Title: N-Acetylproline

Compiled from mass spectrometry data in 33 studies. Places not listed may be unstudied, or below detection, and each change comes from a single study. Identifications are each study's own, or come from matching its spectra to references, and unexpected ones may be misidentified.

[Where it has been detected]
- blood plasma (Homo sapiens) — 7 studies
- urine (Homo sapiens) — 5 studies
- blood serum (Mus musculus) — 3 studies
- blood serum (Homo sapiens) — 2 studies
- feces (Homo sapiens) — 2 studies
- cecal contents (Mus musculus) — 2 studies
- feces (Mus musculus) — 2 studies
- colon contents (Mus musculus) — 2 studies
- edible part (Beta vulgaris) — 1 study
- aortic endothelial cells (Bos taurus) — 1 study
- leaf (Cucumis melo) — 1 study
- edible part (Daucus carota) — 1 study
- fruit (Eriobotrya japonica) — 1 study
- blood serum (Homo sapiens with Plasmodium falciparum) — 1 study
- blood (Homo sapiens) — 1 study
- cecal contents (Mus musculus with Clostridioides difficile) — 1 study
- cecum (Mus musculus with Escherichia coli) — 1 study
- cecum (Mus musculus) — 1 study
- colon mucosa (Mus musculus) — 1 study
- stomach contents (Mus musculus) — 1 study
- proximal small intestine contents (Mus musculus) — 1 study
- mid small intestine contents (Mus musculus) — 1 study
- distal small intestine contents (Mus musculus) — 1 study
- liver (Mus musculus) — 1 study
- lung tumor-derived cell lines (Mus musculus) — 1 study
- edible part (Ocimum basilicum) — 1 study
- fruit (Phoenix dactylifera) — 1 study
- blood plasma (Rattus norvegicus) — 1 study
- edible part (Spinacia oleracea) — 1 study
- edible part (Zea mays) — 1 study
- feces (microbial community with Homo sapiens) — 1 study

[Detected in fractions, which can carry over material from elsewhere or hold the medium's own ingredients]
- culture medium (Mus musculus) — 1 study

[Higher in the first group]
- luminal contents of the cecum of C57BL/6 mice; amoxicillin vs vehicle: 30× (n=6)
- luminal contents of the colon of C57BL/6 mice; amoxicillin vs vehicle: 7.2× (n=5)
- luminal contents of the distal small intestine of C57BL/6 mice; amoxicillin vs vehicle: 2.5× (n=6)

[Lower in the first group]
- cecal content of cefoperazone-treated adult C57BL/6 mice; 30 h after C. difficile challenge vs before challenge: 3.3× (n=7)
- feces of female C57BL/6J mice bearing subcutaneous tumors; high-cellulose purified diet vs low-fiber purified diet, both with anti-PD-1: 21× (n=6)
- feces of female C57BL/6J mice bearing subcutaneous tumors; high-cellulose purified diet with 1.9% inulin vs low-fiber purified diet, both with anti-PD-1: 14× (n=6)
- liver of adult male and female C57BL/6J mice; high-fat diet vs normal chow diet: 1.5× (n=39)